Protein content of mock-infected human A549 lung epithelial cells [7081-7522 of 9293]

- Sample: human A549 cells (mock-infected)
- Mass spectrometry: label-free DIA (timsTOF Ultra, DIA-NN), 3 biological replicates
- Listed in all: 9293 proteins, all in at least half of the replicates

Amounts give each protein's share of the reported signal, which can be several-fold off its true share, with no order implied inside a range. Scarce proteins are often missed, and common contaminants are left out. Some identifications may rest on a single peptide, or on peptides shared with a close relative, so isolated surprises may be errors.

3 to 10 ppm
ABHD4 ((Lyso)-N-acylphosphatidylethanolamine lipase); ACADL (Long-chain specific acyl-CoA dehydrogenase, mitochondrial); ACD (Adrenocortical dysplasia protein homolog); ACSL5 (Long-chain-fatty-acid--CoA ligase 5); ACTR3B (Actin-related protein 3B); AEBP2 (Zinc finger protein AEBP2); AEN (Apoptosis-enhancing nuclease); AIRIM (AFG2-interacting ribosome maturation factor); ALG12 (Dol-P-Man:Man(7)GlcNAc(2)-PP-Dol alpha-1,6-mannosyltransferase); ALPP (Alkaline phosphatase, placental type); AMBRA1 (Activating molecule in BECN1-regulated autophagy protein 1); AMD1 (S-adenosylmethionine decarboxylase proenzyme); AMOTL2 (Angiomotin-like protein 2); ANKRD11 (Ankyrin repeat domain-containing protein 11); ANKRD49 (Ankyrin repeat domain-containing protein 49); AP5Z1 (AP-5 complex subunit zeta-1).
APBB2 (Amyloid beta precursor protein binding family B member 2); APEX2 (DNA-(apurinic or apyrimidinic site) endonuclease 2); ARHGAP27 (Rho GTPase-activating protein 27); ARHGEF6 (Rho guanine nucleotide exchange factor 6); ARL13B (ADP-ribosylation factor-like protein 13B); ASF1B (Histone chaperone ASF1B); ATAT1 (Alpha-tubulin N-acetyltransferase 1); ATF2 (Cyclic AMP-dependent transcription factor ATF-2); ATG4C (Cysteine protease ATG4C); BACH1 (Transcription regulator protein BACH1); BBS1 (BBSome complex member BBS1); BBS7 (BBSome complex member BBS7); BCAS1 (Breast carcinoma-amplified sequence 1); BCHE (Cholinesterase); BCO1 (Beta,beta-carotene 15,15'-dioxygenase); BCORL1 (BCL-6 corepressor-like protein 1).
BEND3 (BEN domain-containing protein 3); BICD1 (Protein bicaudal D homolog 1); BICRA (BRD4-interacting chromatin-remodeling complex-associated protein); BLTP1 (Bridge-like lipid transfer protein family member 1); BTBD8 (BTB/POZ domain-containing protein 8); BTBD9 (BTB/POZ domain-containing protein 9); BTD (Biotinidase); BTN3A3 (Butyrophilin subfamily 3 member A3); C1GALT1 (Glycoprotein-N-acetylgalactosamine 3-beta-galactosyltransferase 1); C1orf198 (Uncharacterized protein C1orf198); C1orf52 (UPF0690 protein C1orf52); C1QL1 (C1q-related factor); C1S (Complement C1s subcomponent); C2CD2 (C2 domain-containing protein 2); C2orf69 (Mitochondrial protein C2orf69); C2orf76 (UPF0538 protein C2orf76).
C9orf72 (Guanine nucleotide exchange factor C9orf72); CALCOCO1 (Calcium-binding and coiled-coil domain-containing protein 1); CBX6 (Chromobox protein homolog 6); CCDC174 (Coiled-coil domain-containing protein 174); CCDC92 (Coiled-coil domain-containing protein 92); CCDC9B (Coiled-coil domain-containing protein 9B); CCN1 (CCN family member 1); CDC20 (Cell division cycle protein 20 homolog); CDC42EP2 (Cdc42 effector protein 2); CDC42SE2 (CDC42 small effector protein 2); CDCA4 (Cell division cycle-associated protein 4); CDCA7L (Cell division cycle-associated 7-like protein); CDCA8 (Borealin); CENPE (Centromere-associated protein E); CEP78 (Centrosomal protein of 78 kDa); CERCAM (Inactive glycosyltransferase 25 family member 3).
CFI (Complement factor I); CGN (Cingulin); CGRRF1 (Cell growth regulator with RING finger domain protein 1); CHD7 (Chromodomain-helicase-DNA-binding protein 7); CHML (Rab proteins geranylgeranyltransferase component A 2); CHN1 (N-chimaerin); CHST7 (Carbohydrate sulfotransferase 7); CIZ1 (Cip1-interacting zinc finger protein); CLCN6 (H(+)/Cl(-) exchange transporter 6); CLTCL1 (Clathrin heavy chain 2); CNNM2 (Metal transporter CNNM2); CNOT6 (CCR4-NOT transcription complex subunit 6); COBLL1 (Cordon-bleu protein-like 1); COL4A1 (Collagen alpha-1(IV) chain); COPZ2 (Coatomer subunit zeta-2); CRABP1 (Cellular retinoic acid-binding protein 1).
CRBN (Protein cereblon); CRTC2 (CREB-regulated transcription coactivator 2); CRY1 (Cryptochrome-1); CTC1 (CST complex subunit CTC1); DCUN1D3 (DCN1-like protein 3); DDR1 (Epithelial discoidin domain-containing receptor 1); DENND11 (DENN domain-containing protein 11); DENND6A (Protein DENND6A); DEPTOR (DEP domain-containing mTOR-interacting protein); DGCR8 (Microprocessor complex subunit DGCR8); DGKH (Diacylglycerol kinase eta); DIPK1A (Divergent protein kinase domain 1A); DLG3 (Disks large homolog 3); DPP4 (Dipeptidyl peptidase 4); DPY19L4 (Probable C-mannosyltransferase DPY19L4); DTD2 (D-aminoacyl-tRNA deacylase 2).
DUS1L (tRNA-dihydrouridine(16/17) synthase [NAD(P)(+)]-like); DYRK1B (Dual specificity tyrosine-phosphorylation-regulated kinase 1B); EDEM2 (ER degradation-enhancing alpha-mannosidase-like protein 2); EEIG2 (EEIG family member 2); EFR3B (Protein EFR3 homolog B); EIF4EBP1 (Eukaryotic translation initiation factor 4E-binding protein 1); ENTPD5 (Nucleoside diphosphate phosphatase ENTPD5); EOGT (EGF domain-specific O-linked N-acetylglucosamine transferase); ERICH1 (Glutamate-rich protein 1); ERO1B (ERO1-like protein beta); ESCO2 (N-acetyltransferase ESCO2); EVI5L (EVI5-like protein); FAAH2 (Fatty-acid amide hydrolase 2); FAM111B (Serine protease FAM111B); FAM171B (Protein FAM171B); FAM83D (Protein FAM83D).
FASTKD1 (FAST kinase domain-containing protein 1, mitochondrial); FBRSL1 (Fibrosin-1-like protein); FBXL12 (F-box/LRR-repeat protein 12); FBXL3 (F-box/LRR-repeat protein 3); FBXL8 (F-box/LRR-repeat protein 8); FBXW8 (F-box/WD repeat-containing protein 8); FDX2 (Ferredoxin-2, mitochondrial); FER (Tyrosine-protein kinase Fer); FGD1 (FYVE, RhoGEF and PH domain-containing protein 1); FHIP1B (FHF complex subunit HOOK-interacting protein 1B); FIGNL1 (Fidgetin-like protein 1); FILIP1 (Filamin-A-interacting protein 1); FKRP (Ribitol 5-phosphate transferase FKRP); FLYWCH1 (FLYWCH-type zinc finger-containing protein 1); FOXA1 (Hepatocyte nuclear factor 3-alpha); FOXA2 (Hepatocyte nuclear factor 3-beta).
FPGS (Folylpolyglutamate synthase, mitochondrial); FPGT (Fucose-1-phosphate guanylyltransferase); FRMD6 (FERM domain-containing protein 6); FSD1 (Fibronectin type III and SPRY domain-containing protein 1); FUT11 (GDP-fucose protein O-fucosyltransferase 4); GAB2 (GRB2-associated-binding protein 2); GABRB3 (Gamma-aminobutyric acid receptor subunit beta-3); GAS2L3 (GAS2-like protein 3); GASK1B (Golgi-associated kinase 1B); GBA2 (Non-lysosomal glucosylceramidase); GCFC2 (Intron Large complex component GCFC2); GDE1 (Glycerophosphodiester phosphodiesterase 1); GDPGP1 (GDP-D-glucose phosphorylase 1); GEN1 (Flap endonuclease GEN homolog 1); GK (Glycerol kinase); GLRX2 (Glutaredoxin-2, mitochondrial).
GMEB1 (Glucocorticoid modulatory element-binding protein 1); GMEB2 (Glucocorticoid modulatory element-binding protein 2); GMIP (GEM-interacting protein); GMNN (Geminin); GPATCH11 (G patch domain-containing protein 11); GPN3 (GPN-loop GTPase 3); GPRIN3 (G protein-regulated inducer of neurite outgrowth 3); GTF2IRD1 (General transcription factor II-I repeat domain-containing protein 1); GXYLT1 (Glucoside xylosyltransferase 1); HCFC2 (Host cell factor 2); HECW1 (E3 ubiquitin-protein ligase HECW1); HEXD (Hexosaminidase D); HHEX (Hematopoietically-expressed homeobox protein HHEX); HHIPL2 (HHIP-like protein 2); HSD17B6 (17-beta-hydroxysteroid dehydrogenase type 6); IFT20 (Intraflagellar transport protein 20 homolog).
IGFBP7 (Insulin-like growth factor-binding protein 7); IGSF8 (Immunoglobulin superfamily member 8); INO80B (INO80 complex subunit B); INPP5B (Type II inositol 1,4,5-trisphosphate 5-phosphatase); IQCE (IQ domain-containing protein E); ISL2 (Insulin gene enhancer protein ISL-2); ITGB3BP (Centromere protein R); JCAD (Junctional cadherin 5-associated protein); KALRN (Kalirin); KANSL2 (KAT8 regulatory NSL complex subunit 2); KAZN (Kazrin); KCTD3 (BTB/POZ domain-containing protein KCTD3); KCTD5 (BTB/POZ domain-containing protein KCTD5); KDM2B (Lysine-specific demethylase 2B); KDM5B (Lysine-specific demethylase 5B); KDM8 (Bifunctional peptidase and arginyl-hydroxylase JMJD5).
KIAA0513 (Uncharacterized protein KIAA0513); KIAA0930 (Uncharacterized protein KIAA0930); KIAA1549 (UPF0606 protein KIAA1549); KIAA2013 (Uncharacterized protein KIAA2013); KIF7 (Kinesin-like protein KIF7); KLHDC7A (Kelch domain-containing protein 7A); KLHL12 (Kelch-like protein 12); KLHL20 (Kelch-like protein 20); KLHL31 (Kelch-like protein 31); KMT5C (Histone-lysine N-methyltransferase KMT5C); LBH (Protein LBH); LDHD (Probable D-lactate dehydrogenase, mitochondrial); LENG1 (Leukocyte receptor cluster member 1); LIN54 (Protein lin-54 homolog); LINC01545 (Putative uncharacterized protein encoded by LINC01545); LMBRD1 (Lysosomal cobalamin transport escort protein LMBD1).
LMBRD2 (G-protein coupled receptor-associated protein LMBRD2); LPIN3 (Phosphatidate phosphatase LPIN3); LRCH4 (Leucine-rich repeat and calponin homology domain-containing protein 4); LRP4 (Low-density lipoprotein receptor-related protein 4); LRRC1 (Leucine-rich repeat-containing protein 1); LSM11 (U7 snRNA-associated Sm-like protein LSm11); MAF1 (Repressor of RNA polymerase III transcription MAF1 homolog); MAFK (Transcription factor MafK); MAGED4 (Melanoma-associated antigen D4); MAML1 (Mastermind-like protein 1); MAP9 (Microtubule-associated protein 9); MASTL (Serine/threonine-protein kinase greatwall); MAU2 (MAU2 chromatid cohesion factor homolog); MBD4 (Methyl-CpG-binding domain protein 4); MBTPS1 (Membrane-bound transcription factor site-1 protease); MCF2L (Guanine nucleotide exchange factor DBS).
MDM1 (Nuclear protein MDM1); MEAF6 (Chromatin modification-related protein MEAF6); MED21 (Mediator of RNA polymerase II transcription subunit 21); MED25 (Mediator of RNA polymerase II transcription subunit 25); MED7 (Mediator of RNA polymerase II transcription subunit 7); MEGF8 (Multiple epidermal growth factor-like domains protein 8); MELK (Maternal embryonic leucine zipper kinase); METTL18 (Histidine protein methyltransferase 1 homolog); MFGE8 (Lactadherin); MFSD12 (Major facilitator superfamily domain-containing protein 12); MICOS10 (MICOS complex subunit MIC10); MIER3 (Mesoderm induction early response protein 3); MIS18BP1 (Mis18-binding protein 1); MKRN1 (E3 ubiquitin-protein ligase makorin-1); MLLT3 (Protein AF-9); MMADHC (Cobalamin trafficking protein CblD).
MNT (Max-binding protein MNT); MOB3A (MOB kinase activator 3A); MOB3B (MOB kinase activator 3B); MRPL32 (Large ribosomal subunit protein bL32m); MRPL52 (Large ribosomal subunit protein mL52); MSL3 (MSL complex subunit 3); MSRB3 (Methionine-R-sulfoxide reductase B3); MTG2 (Mitochondrial ribosome-associated GTPase 2); MTMR3 (Phosphatidylinositol-3,5-bisphosphate 3-phosphatase MTMR3); MUL1 (Mitochondrial ubiquitin ligase activator of NFKB 1); MYORG (Myogenesis-regulating glycosidase); MZT1 (Mitotic-spindle organizing protein 1); NAAA (N-acylethanolamine-hydrolyzing acid amidase); NCAPD3 (Condensin-2 complex subunit D3); NCK2 (Cytoplasmic protein NCK2); NCKAP5L (Nck-associated protein 5-like).
NCOA1 (Nuclear receptor coactivator 1); NDEL1 (Nuclear distribution protein nudE-like 1); NDFIP1 (NEDD4 family-interacting protein 1); NDST1 (Bifunctional heparan sulfate N-deacetylase/N-sulfotransferase 1); NECTIN3 (Nectin-3); NEO1 (Neogenin); NEURL4 (Neuralized-like protein 4); NFE2L2 (Nuclear factor erythroid 2-related factor 2); NFYA (Nuclear transcription factor Y subunit alpha); NHSL3 (NHS-like protein 3); NKAPD1 (Uncharacterized protein NKAPD1); NOTCH2 (Neurogenic locus notch homolog protein 2); NR1H2 (Oxysterols receptor LXR-beta); NSD1 (Histone-lysine N-methyltransferase, H3 lysine-36 specific); NSUN3 (tRNA (cytosine(34)-C(5))-methyltransferase, mitochondrial); NT5C3B (7-methylguanosine phosphate-specific 5'-nucleotidase).
NUAK2 (NUAK family SNF1-like kinase 2); NUFIP1 (FMR1-interacting protein NUFIP1); NUS1 (Dehydrodolichyl diphosphate synthase complex subunit NUS1); OAS1 (2'-5'-oligoadenylate synthase 1); OCC1 (Overexpressed in colon carcinoma 1 protein); ORAI2 (Protein orai-2); OSGIN1 (Oxidative stress-induced growth inhibitor 1); OTUB2 (Ubiquitin thioesterase OTUB2); P4HTM (Transmembrane prolyl 4-hydroxylase); PAAT (ATPase PAAT); PABIR1 (PPP2R1A-PPP2R2A-interacting phosphatase regulator 1); PANK3 (Pantothenate kinase 3); PARD3B (Partitioning defective 3 homolog B); PCNX3 (Pecanex-like protein 3); PDE1C (Dual specificity calcium/calmodulin-dependent 3',5'-cyclic nucleotide phosphodiesterase 1C); PDK4 ([Pyruvate dehydrogenase (acetyl-transferring)] kinase isozyme 4, mitochondrial).
PDSS2 (All trans-polyprenyl-diphosphate synthase PDSS2); PET100 (Protein PET100 homolog, mitochondrial); PEX12 (Peroxisome assembly protein 12); PHF1 (PHD finger protein 1); PHF8 (Histone lysine demethylase PHF8); PHLDB3 (Pleckstrin homology-like domain family B member 3); PHYKPL (5-phosphohydroxy-L-lysine phospho-lyase); PIGB (GPI alpha-1,2-mannosyltransferase 3); PIGM (GPI alpha-1,4-mannosyltransferase I, catalytic subunit); PIK3CD (Phosphatidylinositol 4,5-bisphosphate 3-kinase catalytic subunit delta isoform); PKLR (Pyruvate kinase PKLR); PLK2 (Serine/threonine-protein kinase PLK2); PLXNA3 (Plexin-A3); PLXNB1 (Plexin-B1); PMEPA1 (Protein TMEPAI); PNPLA4 (Patatin-like phospholipase domain-containing protein 4).
POLE2 (DNA polymerase epsilon subunit 2); POLR3G (DNA-directed RNA polymerase III subunit RPC7); POLR3K (DNA-directed RNA polymerase III subunit RPC10); PPIP5K1 (Inositol hexakisphosphate and diphosphoinositol-pentakisphosphate kinase 1); PPP1R14A (Protein phosphatase 1 regulatory subunit 14A); PPP6R2 (Serine/threonine-protein phosphatase 6 regulatory subunit 2); PPTC7 (Protein phosphatase PTC7 homolog); PRDM15 (PR domain zinc finger protein 15); PRKCQ (Protein kinase C theta type); PRKX (cAMP-dependent protein kinase catalytic subunit PRKX); PROCR (Endothelial protein C receptor); PROSER1 (Proline and serine-rich protein 1); PSD3 (PH and SEC7 domain-containing protein 3); PTAR1 (Protein prenyltransferase alpha subunit repeat-containing protein 1); PTP4A1 (Protein tyrosine phosphatase type IVA 1); PTPRS (Receptor-type tyrosine-protein phosphatase S).
PYROXD1 (Pyridine nucleotide-disulfide oxidoreductase domain-containing protein 1); R3HCC1 (R3H and coiled-coil domain-containing protein 1); R3HDM2 (R3H domain-containing protein 2); RAB37 (Ras-related protein Rab-37); RABEPK (Rab9 effector protein with kelch motifs); RABIF (Guanine nucleotide exchange factor MSS4); RALGAPA1 (Ral GTPase-activating protein subunit alpha-1); RASSF7 (Ras association domain-containing protein 7); RASSF8 (Ras association domain-containing protein 8); RBM20 (RNA-binding protein 20); RBPMS2 (RNA-binding protein with multiple splicing 2); RCBTB1 (RCC1 and BTB domain-containing protein 1); RFXAP (Regulatory factor X-associated protein); RHBDD1 (Rhomboid-related protein 4); RLF (Zinc finger protein Rlf); RUSC1 (AP-4 complex accessory subunit RUSC1).
S1PR3 (Sphingosine 1-phosphate receptor 3); SAMTOR (S-adenosylmethionine sensor upstream of mTORC1); SAP30L (Histone deacetylase complex subunit SAP30L); SCAPER (S phase cyclin A-associated protein in the endoplasmic reticulum); SCYL3 (Protein-associating with the carboxyl-terminal domain of ezrin); SDC4 (Syndecan-4); SEMA3C (Semaphorin-3C); SEMA4G (Semaphorin-4G); SENP2 (Sentrin-specific protease 2); SENP6 (Sentrin-specific protease 6); SEZ6L2 (Seizure 6-like protein 2); SFXN5 (Sideroflexin-5); SGMS1 (Phosphatidylcholine:ceramide cholinephosphotransferase 1); SIAH1 (E3 ubiquitin-protein ligase SIAH1); SKA2 (Spindle and kinetochore-associated protein 2); SKA3 (Spindle and kinetochore-associated protein 3).
SLC25A29 (Mitochondrial basic amino acids transporter); SLC25A32 (Solute carrier family 25 member 32); SLC26A6 (Solute carrier family 26 member 6); SLC30A6 (Zinc transporter 6); SLC35A1 (CMP-sialic acid transporter); SLC35A5 (UDP-sugar transporter protein SLC35A5); SLC35B4 (Nucleotide sugar transporter SLC35B4); SLC39A6 (Zinc transporter ZIP6); SMIM26 (Small integral membrane protein 26); SMIM7 (Small integral membrane protein 7); SMPDL3A (Cyclic GMP-AMP phosphodiesterase SMPDL3A); SMPDL3B (Acid sphingomyelinase-like phosphodiesterase 3b); SNRNP35 (U11/U12 small nuclear ribonucleoprotein 35 kDa protein); SOX12 (Transcription factor SOX-12); SOX9 (Transcription factor SOX-9); SP140L (Nuclear body protein SP140-like protein).
SP3 (Transcription factor Sp3); SPATA2 (Spermatogenesis-associated protein 2); SPICE1 (Spindle and centriole-associated protein 1); SPTLC3 (Serine palmitoyltransferase 3); SRGN (Serglycin); SSX2IP (Afadin- and alpha-actinin-binding protein); ST3GAL1 (CMP-N-acetylneuraminate-beta-galactosamide-alpha-2,3-sialyltransferase 1); STON2 (Stonin-2); STYX (Serine/threonine/tyrosine-interacting protein); SUMF1 (Formylglycine-generating enzyme); SUPT20H (Transcription factor SPT20 homolog); SUSD2 (Sushi domain-containing protein 2); SVBP (Small vasohibin-binding protein); SYNJ1 (Synaptojanin-1); SYT17 (Synaptotagmin-17); SYTL2 (Synaptotagmin-like protein 2).
TADA1 (Transcriptional adapter 1); TARS3 (Threonine--tRNA ligase 2, cytoplasmic); TBC1D12 (TBC1 domain family member 12); TBC1D14 (TBC1 domain family member 14); TCEA2 (Transcription elongation factor A protein 2); TCEAL1 (Transcription elongation factor A protein-like 1); TCF12 (Transcription factor 12); TEDC1 (Tubulin epsilon and delta complex protein 1); TENT2 (Poly(A) RNA polymerase GLD2); TEPSIN (AP-4 complex accessory subunit Tepsin); TGFBR1 (TGF-beta receptor type-1); THSD7A (Thrombospondin type-1 domain-containing protein 7A); TINF2 (TERF1-interacting nuclear factor 2); TLE5 (TLE family member 5); TMEM128 (Transmembrane protein 128); TMEM132A (Transmembrane protein 132A).
TMEM167A (Protein kish-A); TMEM167B (Protein kish-B); TMEM259 (Membralin); TMEM41B (Transmembrane protein 41B); TMEM67 (Meckelin); TMEM68 (DGAT1/2-independent enzyme synthesizing storage lipids); TNFAIP1 (BTB/POZ domain-containing adapter for CUL3-mediated RhoA degradation protein 2); TNIP2 (TNFAIP3-interacting protein 2); TOPBP1 (DNA topoisomerase 2-binding protein 1); TPRG1L (Tumor protein p63-regulated gene 1-like protein); TRAF3IP1 (TRAF3-interacting protein 1); TRIM14 (Tripartite motif-containing protein 14); TRIM59 (Tripartite motif-containing protein 59); TRIML2 (Probable E3 ubiquitin-protein ligase TRIML2); TRMT10A (tRNA methyltransferase 10 homolog A); TSKU (Tsukushi).
TSPAN9 (Tetraspanin-9); TTC12 (Tetratricopeptide repeat protein 12); TTC3 (E3 ubiquitin-protein ligase TTC3); TUB (Tubby protein homolog); TULP3 (Tubby-related protein 3); TXNDC11 (Thioredoxin domain-containing protein 11); TYSND1 (Peroxisomal leader peptide-processing protease); UBE2B (Ubiquitin-conjugating enzyme E2 B); UBE2J1 (Ubiquitin-conjugating enzyme E2 J1); UBE3D (E3 ubiquitin-protein ligase E3D); UBTD1 (Ubiquitin domain-containing protein 1); ULK1 (Serine/threonine-protein kinase ULK1); USF1 (Upstream stimulatory factor 1); USP1 (Ubiquitin carboxyl-terminal hydrolase 1); USP30 (Ubiquitin carboxyl-terminal hydrolase 30); USP42 (Ubiquitin carboxyl-terminal hydrolase 42).
USP6NL (USP6 N-terminal-like protein); USP9Y (Ubiquitin carboxyl-terminal hydrolase 9Y); VAMP4 (Vesicle-associated membrane protein 4); VMP1 (Vacuole membrane protein 1); VPS9D1 (VPS9 domain-containing protein 1); VSIR (V-type immunoglobulin domain-containing suppressor of T-cell activation); WDCP (WD repeat and coiled-coil-containing protein); WHAMM (WASP homolog-associated protein with actin, membranes and microtubules); XYLT2 (Xylosyltransferase 2); YIPF2 (Protein YIPF2); ZBTB10 (Zinc finger and BTB domain-containing protein 10); ZBTB21 (Zinc finger and BTB domain-containing protein 21); ZBTB4 (Zinc finger and BTB domain-containing protein 4); ZCCHC24 (Zinc finger CCHC domain-containing protein 24); ZEB1 (Zinc finger E-box-binding homeobox 1); ZFYVE21 (Zinc finger FYVE domain-containing protein 21).
ZNF143 (Zinc finger protein 143); ZNF286A (Zinc finger protein 286A); ZNF446 (Zinc finger protein 446); ZNF511 (Zinc finger protein 511); ZNF524 (Zinc finger protein 524); ZNF644 (Zinc finger protein 644); ZNF688 (Zinc finger protein 688); ZNF691 (Zinc finger protein 691); ZNF740 (Zinc finger protein 740); ZNHIT1 (Zinc finger HIT domain-containing protein 1).